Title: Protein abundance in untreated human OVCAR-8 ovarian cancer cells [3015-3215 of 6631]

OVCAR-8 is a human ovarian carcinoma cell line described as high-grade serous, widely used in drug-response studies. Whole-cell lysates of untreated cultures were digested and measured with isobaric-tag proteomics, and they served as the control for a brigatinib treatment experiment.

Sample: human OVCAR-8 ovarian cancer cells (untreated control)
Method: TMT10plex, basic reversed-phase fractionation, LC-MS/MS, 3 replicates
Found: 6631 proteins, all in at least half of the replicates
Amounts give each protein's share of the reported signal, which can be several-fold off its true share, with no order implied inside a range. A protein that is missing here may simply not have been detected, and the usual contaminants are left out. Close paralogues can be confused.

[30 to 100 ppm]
AAGAB
ABT1
ACSF3
ACTR10
ADAM17
AK4
AK6
ALDH3A2
ALDOC
AP3S1
ARL6IP4
ARPC5L
ASMTL
ATP5F1D
ATP5F1EP2/ATP5F1E
ATP5MG
AUP1
BCAT2
BDH1
BLTP3B
BUD23
CAB39/CAB39L
CALCOCO2
CARHSP1
CASK
CDK6
CDK9
CEP85
CEP97
CFAP20
CHAF1B
CHD1L
CHD3
CHD7
CHMP7
CHPF2
CHTF18
CIRBP
CPT2
CRELD2
CRIM1
CSRP2
CXADR
DAPK1
DBR1
DDX19B
DHODH
DHPS
DHRS4L2/DHRS4
DNPEP
DNTTIP1
ECHDC1
EMC10
ENOPH1
EPHX1
EXD2
EXOSC2
FAM76B
FAU
FBXO7
FOCAD
FSD1
GBA1
GBP3/GBP1/GBP2
GINS1
GLE1
GM2A
GMNN
GMPPB
GPATCH4
GPT2/GPT
GSN
GUF1
H3-3A
HABP2
HDAC1
HEXA
HIRIP3
HS2ST1
HSP90AB2P
HSPA6/HSPA7
HSPG2
IAH1
IKBKB
IMP4
ITCH
JMJD6
KAT6A
KATNB1
LRRC8C
LSM2
MAN2B1
MARK3
MCM3AP
MGMT
MGST1
MKRN2
MMUT
MON2
MRPL24
MRPL50
MRPS2
MRPS34
MSLN
MTMR10
MYDGF
NBAS
NCS1
NDUFA4
NFIC
NIT2
NRK
NSDHL
NSUN5
NUBP1
NUDT3
NUMBL
NUP35
OCIAD1
OCLN
P3H3
PCCA
PDCD4
PDE1A/PDE1C/PDE1B
PEF1
PHF6
PKP2
PLEKHA6
PMM2
POFUT1
POLE3
POLR2C
POLR2E
POLRMT
PPIP5K2
PPP1R2B/PPP1R2
PRMT3
PRORP
PROSER2
PSMD10
PSMF1
PUM2
RABL6
RALB
RALGAPA1
RANBP10
RAPGEF6
RBM3
RING1
RMDN3
RNF123
RP2
RPS28
S100A13
SAAL1
SARS2
SELENOO
SETD2
SH3KBP1
SLC25A10
SLC4A2/SLC4A3
SMAD4
SNRNP40
SNX12
SNX17
SOWAHC
SPRYD4
SRI
SSR4
STX2
STX4
STX5
SUDS3
TAMM41
TCF20
THEM6
TIGAR
TMCO1
TMEM209
TOM1
TRAPPC8
TRIM27
TXNDC12
TYMS
UBE2E1
UBE2Q1/UBE2Q2
UBE2S
UBXN6
VIRMA
VPS29
VPS45
WBP2
WDR18
WFS1
WWC2
XPO4
YES1
YTHDF1
ZC3H7B
ZNF217
ZNF280C